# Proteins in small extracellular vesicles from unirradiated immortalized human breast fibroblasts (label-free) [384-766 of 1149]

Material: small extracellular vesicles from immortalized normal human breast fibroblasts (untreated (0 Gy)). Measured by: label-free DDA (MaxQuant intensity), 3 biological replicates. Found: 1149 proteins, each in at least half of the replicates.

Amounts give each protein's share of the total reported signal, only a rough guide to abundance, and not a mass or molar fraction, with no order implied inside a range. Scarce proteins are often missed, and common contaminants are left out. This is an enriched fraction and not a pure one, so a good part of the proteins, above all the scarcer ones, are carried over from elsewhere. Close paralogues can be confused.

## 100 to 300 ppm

AHCY
ARL8B
ATP2B4/ATP2B1
CALM3/CALM2/CALM1
CALR
CALU
CD109
EHD2
EXT2
FBLN5
HEXB
HNRNPU
HSPA1B/HSPA1A
HYOU1
IMPDH2
LDHB
LOXL1
MAN1A1
MASP1
MCM7
MSN
NME2
NTN4
P4HA1
PDCD6
PGK1
PPP1CA/PPP1CC
PPP2CA
PRKAR2A
PRMT1
RAC1/RAC3/RAC2
RPL26L1/RPL26
RPL35
RPL36A/RPL36AL
RPS10
RPS14
RPS27L
SEC31A
SHMT2
SLC38A2
SLC3A2
SQSTM1
TFRC
THSD4
TSPAN3
TUBB2A/TUBB2B
VPS35
WNT5B

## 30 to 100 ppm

AARS1
ACO1
ACOT7
ADK
ADSL
AKR1B1
AKR1C1/AKR1C2
ALCAM
ANXA7
AP2S1
APLP2
ARF4
ARPC3
ARPC5
ASNS
ASPN
ATIC
ATL3
ATP5F1A
ATP5F1B
ATP6V1B2
ATRN
B2M
BAG2
BSG
BUB3
C4A/C4B
CAMK2G
CANX
CAPZA1
CAPZA2
CAPZB
CAVIN1
CCDC80
CD47
CD55
CDC42
CFL1
CLIC1
CLSTN1
CLTA
COL14A1
COL16A1
COL7A1
COPE
COPS2
COPS4
COPS5
COPS6
CORO1C
CRIM1
CS
CSDE1
CSE1L
CTSA
DDB1
DHX15
DHX9
DLST
DNAJA1
DYNLL1/DYNLL2
ECM1
EEF1D
EGFR
EHD1
EIF2S3/EIF2S3B
EIF3K
EPHA2
ERP44
EXTL2
FAM180A
FAP
FARSA
FAT1
FH
FKBP10
FLOT1
FLT1
FSTL1
G6PD
GART
GLB1
GPI
GPS1
GRN
GUSB
HGS
HNRNPC/HNRNPCL4/HNRNPCL1/…
HNRNPH1
HSPD1
HUWE1
IGFBP7
IGHD
IGSF8
ILF2
ILF3
INHBA
IPO5
IQGAP1
ITGA2
ITGA4
KDELR2
KLC1
KLKB1
LAMP2
LGALS3
LMNA
LOXL3
MARCKS
MARS1
MCM3
MCM5
MGAT1
MMP14
MMP19
MTHFD1
MXRA8
MYADM
MYH14
MYO1B
NANS
NAP1L1
NCKAP1
NDFIP1
NEDD4
NME1
NMT1
P0DOX2 (Immunoglobulin alpha-2 heavy chain)
P4HA2
PAFAH1B1
PAICS
PAPSS2
PARP4
PCOLCE2
PDGFC
PDGFRB
PDIA3
PFN1
PGAM1
PI4K2A
PLOD2
PLSCR3
PODN
PPIB
PRCP
PRDX1
PRKAR1A
PRNP
PRPF19
PSAP
PSG5
PSMB9
PTTG1IP
PYGB
QARS1
RAB11A/RAB11B
RAB14
RAB1A/RAB1B/RAB1C
RAB5C
RAB6A/RAB6B/RAB39A
RALA
RAP1B/RAP1A/RAP1BL
RARS1
REEP5
RHOA
RNF213
RPL22
RPL23A
RPL29
RPL38
RPL39P5/RPL39
RPS15
RPS24
RPS29
RRAS
RRAS2
RTCB
RTN3
RYR2
S100A4
S100A6
SAR1A
SARS1
SDC4
SEC23A
SEPTIN7
SERINC1
SERPING1
SF3A3
SF3B1
SF3B2
SF3B3
SLC2A1
SLC44A2
SLIT3
SMC2
SMC4
SNRNP200
SNRPN/SNRPB
SPARC
SRPX2
STAT1
STC2
STEAP3
STRAP
TALDO1
TGFB1
TIMP3
TMEM106B
TMEM119
TMEM59
TNFRSF11B
TNPO1
TPBG
TPI1
TPP1
TRIM28
TSG101
TSPAN14
TSPAN6
TSPAN9
TUBA1A/TUBA3D/TUBA3C/…
TUBB6
TXNRD1
UAP1
UGDH
UPF1
WDR26
XIRP2
XPO1
YWHAE
YWHAG
YWHAQ

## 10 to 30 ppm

ACACA
AHNAK
ALDH9A1
AMPD2
APMAP
ARF3/ARF1/ARF5
ARL6IP5
ATP1B3
BASP1
BMPER
CAND1
CAPN2
CAPNS1
CBR1/CBR3
COPS8
CPNE3
CTHRC1
CTSD
DCTN3
DDR2
DNAJA2
DYNC1LI2
EEF1E1
EML4
GDI2
GNAI3
GNB1
GNPDA1
GPX1
GSN
GSTO1
HEXA
HNRNPK
IDH1
ITGA3
ITGAV
KARS1
LAMA1
LAMTOR1
LIPA
LMAN2
MAP1B
MFSD1
NAGK
NCAPD2
NEK9
NIBAN1
NIBAN2
NOTCH2
NPTN
PABPC4
PDGFRA
PFKL
PLAT
PLAUR
PLSCR1
PON1
PPP2R1A
PRMT5
PRPF8
PSMB10
PTPRF
RAB29/RAB38/RAB32
RAB2A
RBBP7
RECQL
RPLP1
RPS21
RPS28
SCAMP3
SEC22B
SERINC3
SF3A1
SFRP1
SLC44A1
SMC1A
SNRPD1
SNRPD2
SNRPD3
SRI
STC1
SYMPK
SYNCRIP
TAGLN2
TARS1
TLN2
TMED10
TMEM200A
TMEM47
TNPO3
TOR1B
TUBA1C
TXN
U2AF2
VAMP3/VAMP2
VAPA
VPS16
VPS18
WDR77
WNT5A
YWHAB
YWHAH